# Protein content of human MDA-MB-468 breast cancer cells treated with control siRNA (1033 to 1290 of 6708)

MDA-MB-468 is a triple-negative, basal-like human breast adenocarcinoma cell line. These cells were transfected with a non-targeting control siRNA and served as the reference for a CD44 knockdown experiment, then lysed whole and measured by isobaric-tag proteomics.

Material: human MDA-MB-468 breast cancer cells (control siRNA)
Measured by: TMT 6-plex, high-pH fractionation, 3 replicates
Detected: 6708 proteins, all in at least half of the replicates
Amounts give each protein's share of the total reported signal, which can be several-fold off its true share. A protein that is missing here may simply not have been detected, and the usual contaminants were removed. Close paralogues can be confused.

FAM83H (Protein FAM83H): 0.023%; CPT1A (Carnitine O-palmitoyltransferase 1, liver isoform): 0.023%; NAP1L1 (Nucleosome assembly protein 1-like 1): 0.023%; RAC1 (Ras-related C3 botulinum toxin substrate 1): 0.023%; CBX5 (Chromobox protein homolog 5): 0.023%; EMD (Emerin): 0.023%; CUL3 (Cullin-3): 0.022%; FKBP3 (Peptidyl-prolyl cis-trans isomerase FKBP3): 0.022%; RPL22 (Large ribosomal subunit protein eL22): 0.022%; ATP5PB (ATP synthase peripheral stalk subunit b, mitochondrial): 0.022%; EIF2A (Eukaryotic translation initiation factor 2A): 0.022%; CCDC47 (PAT complex subunit CCDC47): 0.022%; SLC25A11 (Mitochondrial 2-oxoglutarate/malate carrier protein): 0.022%; CHORDC1 (Cysteine and histidine-rich domain-containing protein 1): 0.022%; AGPS (Alkyldihydroxyacetonephosphate synthase, peroxisomal): 0.022%; PDHA1 (Pyruvate dehydrogenase E1 component subunit alpha, somatic form, mitochondrial): 0.022%; AP1M2 (AP-1 complex subunit mu-2): 0.022%; CSNK2A2 (Casein kinase II subunit alpha'): 0.022%; PYCR1 (Pyrroline-5-carboxylate reductase 1, mitochondrial): 0.022%; ANLN (Anillin): 0.022%; CHMP4B (Charged multivesicular body protein 4b): 0.022%; PCYOX1 (Prenylcysteine oxidase 1): 0.022%; CSTF3 (Cleavage stimulation factor subunit 3): 0.022%; PSMD14 (26S proteasome non-ATPase regulatory subunit 14): 0.022%; RPS27L (40S ribosomal protein S27): 0.022%; HTATSF1 (17S U2 SnRNP complex component HTATSF1): 0.022%; HM13 (Signal peptide peptidase): 0.022%; NCBP1 (Nuclear cap-binding protein subunit 1): 0.022%; OGA (Protein O-GlcNAcase): 0.022%.
EEA1 (Early endosome antigen 1): 0.022%; SEC16A (Protein transport protein Sec16A): 0.022%; KIF13B (Kinesin-like protein KIF13B): 0.022%; EPS8L2 (Epidermal growth factor receptor kinase substrate 8-like protein 2): 0.022%; ATP13A1 (Endoplasmic reticulum transmembrane helix translocase): 0.022%; TFAM (Transcription factor A, mitochondrial): 0.022%; NPLOC4 (Nuclear protein localization protein 4 homolog): 0.022%; PITRM1 (Presequence protease, mitochondrial): 0.022%; PES1 (Pescadillo homolog): 0.022%; SEC23B (Protein transport protein Sec23B): 0.022%; OTUB1 (Ubiquitin thioesterase OTUB1): 0.022%; RPL35 (Large ribosomal subunit protein uL29): 0.022%; CCAR1 (Cell division cycle and apoptosis regulator protein 1): 0.022%; SEC31A (Protein transport protein Sec31A): 0.022%; ACTL6A (Actin-like protein 6A): 0.022%; TES (Testin): 0.022%; AHNAK2 (Protein AHNAK2): 0.022%; RPS20 (Small ribosomal subunit protein uS10): 0.022%; AP3B1 (AP-3 complex subunit beta-1): 0.022%; OAS3 (2'-5'-oligoadenylate synthase 3): 0.022%; RRP1B (Ribosomal RNA processing protein 1 homolog B): 0.022%; CLTB (Clathrin light chain B): 0.022%; NUDT21 (Cleavage and polyadenylation specificity factor subunit 5): 0.022%; RPS12 (Small ribosomal subunit protein eS12): 0.022%; SUPT6H (Transcription elongation factor SPT6): 0.022%; DYNC1I2 (Cytoplasmic dynein 1 intermediate chain 2): 0.022%; VPS26A (Vacuolar protein sorting-associated protein 26A): 0.022%; SRP54 (Signal recognition particle subunit SRP54): 0.022%; BLVRB (Flavin reductase (NADPH)): 0.022%.
TBCD (Tubulin-specific chaperone D): 0.022%; PDXDC1 (Pyridoxal-dependent decarboxylase domain-containing protein 1): 0.022%; PRKAR1A (cAMP-dependent protein kinase type I-alpha regulatory subunit): 0.021%; BIRC6 (Dual E2 ubiquitin-conjugating enzyme/E3 ubiquitin-protein ligase BIRC6): 0.021%; TPX2 (Targeting protein for Xklp2): 0.021%; POLR2B (DNA-directed RNA polymerase II subunit RPB2): 0.021%; ZC3HAV1 (Zinc finger CCCH-type antiviral protein 1): 0.021%; TSN (Translin): 0.021%; ACO1 (Cytoplasmic aconitate hydratase): 0.021%; RPS25 (Small ribosomal subunit protein eS25): 0.021%; PICALM (Phosphatidylinositol-binding clathrin assembly protein): 0.021%; CUL4A (Cullin-4A): 0.021%; SUGT1 (Protein SGT1 homolog): 0.021%; PEPD (Xaa-Pro dipeptidase): 0.021%; FKBP5 (Peptidyl-prolyl cis-trans isomerase FKBP5): 0.021%; NMT1 (Glycylpeptide N-tetradecanoyltransferase 1): 0.021%; HPRT1 (Hypoxanthine-guanine phosphoribosyltransferase): 0.021%; UBE2M (NEDD8-conjugating enzyme Ubc12): 0.021%; SH3BP1 (SH3 domain-binding protein 1): 0.021%; CSRP1 (Cysteine and glycine-rich protein 1): 0.021%; PLOD3 (Multifunctional procollagen lysine hydroxylase and glycosyltransferase LH3): 0.021%; CPSF1 (Cleavage and polyadenylation specificity factor subunit 1): 0.021%; USP39 (Ubiquitin carboxyl-terminal hydrolase 39): 0.021%; BAIAP2L1 (BAR/IMD domain-containing adapter protein 2-like 1): 0.021%; ACOT7 (Cytosolic acyl coenzyme A thioester hydrolase): 0.021%; LUC7L3 (Luc7-like protein 3): 0.021%; PPP1R7 (Protein phosphatase 1 regulatory subunit 7): 0.021%; ECI1 (Enoyl-CoA delta isomerase 1, mitochondrial): 0.021%; BAG6 (Large proline-rich protein BAG6): 0.021%.
TBRG4 (FAST kinase domain-containing protein 4): 0.021%; NT5C2 (Cytosolic purine 5'-nucleotidase): 0.021%; ZFR (Zinc finger RNA-binding protein): 0.021%; MCTS1 (Malignant T-cell-amplified sequence 1): 0.021%; RAB11FIP1 (Rab11 family-interacting protein 1): 0.021%; UBE2N (Ubiquitin-conjugating enzyme E2 N): 0.021%; PRPS2 (Ribose-phosphate pyrophosphokinase 2): 0.021%; DOCK9 (Dedicator of cytokinesis protein 9): 0.021%; SUMO2 (Small ubiquitin-related modifier 2): 0.021%; KPNA4 (Importin subunit alpha-3): 0.021%; EPCAM (Epithelial cell adhesion molecule): 0.021%; GLOD4 (Glyoxalase domain-containing protein 4): 0.021%; POLD1 (DNA polymerase): 0.021%; STAG2 (Cohesin subunit SA-2): 0.021%; IPO4 (Importin-4): 0.021%; COLGALT1 (Procollagen galactosyltransferase 1): 0.021%; UQCRFS1 (Cytochrome b-c1 complex subunit Rieske, mitochondrial): 0.021%; EPS15 (Epidermal growth factor receptor substrate 15): 0.021%; PDLIM1 (PDZ and LIM domain protein 1): 0.021%; ASAH1 (Acid ceramidase): 0.021%; THOP1 (Thimet oligopeptidase): 0.021%; DIP2B (Disco-interacting protein 2 homolog B): 0.021%; COPS4 (COP9 signalosome complex subunit 4): 0.021%; NUDT5 (ADP-sugar pyrophosphatase): 0.021%; A0A096LPI6 (Uncharacterized protein): 0.021%; SSR1 (Translocon-associated protein subunit alpha): 0.021%; LRRC47 (Leucine-rich repeat-containing protein 47): 0.021%; YTHDF3 (YTH domain-containing family protein 3): 0.021%; HMGA1 (High mobility group protein HMG-I/HMG-Y): 0.021%.
IK (Protein Red): 0.021%; DNAJC13 (DnaJ homolog subfamily C member 13): 0.021%; PAFAH1B3 (Platelet-activating factor acetylhydrolase IB subunit alpha1): 0.021%; CNN2 (Calponin): 0.021%; YKT6 (Synaptobrevin homolog YKT6): 0.02%; EPS8L1 (Epidermal growth factor receptor kinase substrate 8-like protein 1): 0.02%; ARHGEF1 (Rho guanine nucleotide exchange factor 1): 0.02%; ASCC3 (Activating signal cointegrator 1 complex subunit 3): 0.02%; ETHE1 (Persulfide dioxygenase ETHE1, mitochondrial): 0.02%; FKBP8 (Peptidyl-prolyl cis-trans isomerase FKBP8): 0.02%; ANXA7 (Annexin A7): 0.02%; GSTO1 (Glutathione S-transferase omega-1): 0.02%; UTP20 (Small subunit processome component 20 homolog): 0.02%; AKR1B1 (Aldo-keto reductase family 1 member B1): 0.02%; PPA2 (Inorganic pyrophosphatase 2, mitochondrial): 0.02%; SEPTIN11 (Septin-11): 0.02%; ATAD2 (ATPase family AAA domain-containing protein 2): 0.02%; SNRPB (Small nuclear ribonucleoprotein-associated proteins B and B'): 0.02%; TRIP13 (Pachytene checkpoint protein 2 homolog): 0.02%; ACACA (Acetyl-CoA carboxylase 1): 0.02%; CD59 (CD59 glycoprotein): 0.02%; TBCB (Tubulin-folding cofactor B): 0.02%; FXR2 (RNA-binding protein FXR2): 0.02%; RFC4 (Replication factor C subunit 4): 0.02%; FSCN1 (Fascin): 0.02%; EBNA1BP2 (EBNA1 binding protein 2, isoform CRA_d): 0.02%; PSMD4 (26S proteasome non-ATPase regulatory subunit 4): 0.02%; NAP1L4 (Nucleosome assembly protein 1-like 4): 0.02%; NIT2 (Omega-amidase NIT2): 0.02%.
CEBPZ (CCAAT/enhancer-binding protein zeta): 0.02%; UBTF (Nucleolar transcription factor 1): 0.02%; DHX30 (ATP-dependent RNA helicase DHX30): 0.02%; S100A6 (Protein S100-A6): 0.02%; NUP107 (Nuclear pore complex protein Nup107): 0.02%; TIPRL (TIP41-like protein): 0.02%; USP10 (Ubiquitin carboxyl-terminal hydrolase 10): 0.02%; RPL37A (Large ribosomal subunit protein eL43): 0.02%; IDH3A (Isocitrate dehydrogenase [NAD] subunit alpha, mitochondrial): 0.02%; DYNC1LI1 (Cytoplasmic dynein 1 light intermediate chain 1): 0.02%; AIP (AH receptor-interacting protein): 0.02%; SMS (Spermine synthase): 0.02%; DNAAF5 (Dynein axonemal assembly factor 5): 0.02%; FDFT1 (Squalene synthase): 0.02%; EIF1AX (Eukaryotic translation initiation factor 1A, X-chromosomal): 0.02%; CHCHD3 (MICOS complex subunit MIC19): 0.02%; GOLGA4 (Golgin subfamily A member 4): 0.02%; VASP (Vasodilator-stimulated phosphoprotein): 0.02%; DNAJC2 (DnaJ homolog subfamily C member 2): 0.02%; ATP1B3 (Sodium/potassium-transporting ATPase subunit beta-3): 0.02%; TARDBP (TAR DNA-binding protein 43): 0.02%; CSNK2A1 (CSNK2A1 protein): 0.02%; PACSIN3 (Protein kinase C and casein kinase substrate in neurons protein 3): 0.02%; RNMT (mRNA cap guanine-N(7) methyltransferase): 0.02%; PRKAR2A (cAMP-dependent protein kinase type II-alpha regulatory subunit): 0.02%; RSF1 (Remodeling and spacing factor 1): 0.019%; ESRP1 (Epithelial splicing regulatory protein 1): 0.019%; RNF20 (E3 ubiquitin-protein ligase BRE1A): 0.019%; OGT (UDP-N-acetylglucosamine--peptide N-acetylglucosaminyltransferase 110 kDa subunit): 0.019%.
FLOT1 (Flotillin-1): 0.019%; TRAPPC3 (Trafficking protein particle complex subunit 3): 0.019%; EIF3J (Eukaryotic translation initiation factor 3 subunit J): 0.019%; PAK2 (Serine/threonine-protein kinase PAK 2): 0.019%; CENPF (Centromere protein F): 0.019%; PTK7 (Inactive tyrosine-protein kinase 7): 0.019%; NCAPG (Condensin complex subunit 3): 0.019%; BRIX1 (Ribosome biogenesis protein BRX1 homolog): 0.019%; ANKRD17 (Ankyrin repeat domain-containing protein 17): 0.019%; KIF11 (Kinesin-like protein KIF11): 0.019%; SNX5 (Sorting nexin-5): 0.019%; ERH (Enhancer of rudimentary homolog): 0.019%; PGAM5 (Serine/threonine-protein phosphatase PGAM5, mitochondrial): 0.019%; PSMD7 (26S proteasome non-ATPase regulatory subunit 7): 0.019%; SIN3A (Paired amphipathic helix protein Sin3a): 0.019%; EHD4 (EH domain-containing protein 4): 0.019%; EPS15L1 (Epidermal growth factor receptor substrate 15-like 1): 0.019%; UFL1 (E3 UFM1-protein ligase 1): 0.019%; GRPEL1 (GrpE protein homolog 1, mitochondrial): 0.019%; CLPX (ATP-dependent clpX-like chaperone, mitochondrial): 0.019%; EIF4H (Eukaryotic translation initiation factor 4H): 0.019%; ESYT2 (Extended synaptotagmin-2): 0.019%; SNW1 (SNW domain-containing protein 1): 0.019%; AP1G1 (AP-1 complex subunit gamma-1): 0.019%; F5H5P2 (2-oxoisovalerate dehydrogenase subunit alpha): 0.019%; HEXB (Beta-hexosaminidase subunit beta): 0.019%; MIF (Macrophage migration inhibitory factor): 0.019%; GALE (UDP-glucose 4-epimerase): 0.019%; HGS (Hepatocyte growth factor-regulated tyrosine kinase substrate): 0.019%.
SLTM (SAFB-like transcription modulator): 0.019%; SLK (STE20-like serine/threonine-protein kinase): 0.019%; MICALL1 (MICAL-like protein 1): 0.019%; PUM3 (Pumilio homolog 3): 0.019%; SRRM1 (Serine/arginine repetitive matrix protein 1): 0.019%; PPME1 (Protein phosphatase methylesterase 1): 0.019%; DNAJC8 (DnaJ homolog subfamily C member 8): 0.019%; SKP1 (S-phase kinase-associated protein 1): 0.019%; RPS21 (Small ribosomal subunit protein eS21): 0.019%; GLO1 (Lactoylglutathione lyase): 0.019%; DLST (Dihydrolipoyllysine-residue succinyltransferase component of 2-oxoglutarate dehydrogenase complex, mitochondrial): 0.019%; HSPBP1 (Hsp70-binding protein 1): 0.019%; TNPO3 (Transportin-3): 0.019%; GRB2 (Growth factor receptor-bound protein 2): 0.019%; EIF2B4 (Translation initiation factor eIF2B subunit delta): 0.019%; VPS13C (Intermembrane lipid transfer protein VPS13C): 0.019%; VPS4B (Vacuolar protein sorting-associated protein 4B): 0.019%; TCEA1 (Transcription elongation factor A protein 1): 0.018%; GNL2 (Nucleolar GTP-binding protein 2): 0.018%; LCN2 (Neutrophil gelatinase-associated lipocalin): 0.018%; CLTA (Clathrin light chain A): 0.018%; NKRF (NF-kappa-B-repressing factor): 0.018%; DNAJC9 (DnaJ homolog subfamily C member 9): 0.018%; RPS26 (Small ribosomal subunit protein eS26): 0.018%; HIBADH (3-hydroxyisobutyrate dehydrogenase, mitochondrial): 0.018%; GNL1 (Guanine nucleotide-binding protein-like 1): 0.018%; PSMB5 (Proteasome subunit beta type-5): 0.018%; FARSA (Phenylalanine--tRNA ligase alpha subunit): 0.018%; SACM1L (Phosphatidylinositol-3-phosphatase SAC1): 0.018%.
NDUFA9 (NADH dehydrogenase [ubiquinone] 1 alpha subcomplex subunit 9, mitochondrial): 0.018%; H3-7 (Histone H3-7): 0.018%; SUMF2 (Sulfatase-modifying factor 2): 0.018%; CARM1 (Histone-arginine methyltransferase CARM1): 0.018%; FAF1 (FAS-associated factor 1): 0.018%; PRP4K (Serine/threonine-protein kinase PRP4 homolog): 0.018%; COPE (Coatomer subunit epsilon): 0.018%; LSS (Lanosterol synthase): 0.018%; DBI (Acyl-CoA-binding protein): 0.018%; ALDH4A1 (Delta-1-pyrroline-5-carboxylate dehydrogenase, mitochondrial): 0.018%; CTSB (Cathepsin B): 0.018%; PKN2 (Serine/threonine-protein kinase N2): 0.018%; FMR1 (Fragile X messenger ribonucleoprotein 1): 0.018%; FTSJ3 (pre-rRNA 2'-O-ribose RNA methyltransferase FTSJ3): 0.018%; TSNAX (Translin-associated protein X): 0.018%; HOOK1 (Protein Hook homolog 1): 0.018%; PAK1IP1 (p21-activated protein kinase-interacting protein 1): 0.018%; MRTO4 (mRNA turnover protein 4 homolog): 0.018%; NHP2L1 (NHP2-like protein 1): 0.018%; HIP1R (Huntingtin-interacting protein 1-related protein): 0.018%; SUMO3 (Small ubiquitin-related modifier 3): 0.018%; SEPT10 (Septin 10, isoform CRA_c): 0.018%; UTRN (Utrophin): 0.018%; UQCRB (Cytochrome b-c1 complex subunit 7): 0.018%; RPL14 (Large ribosomal subunit protein eL14): 0.018%; S100A16 (Protein S100-A16): 0.018%.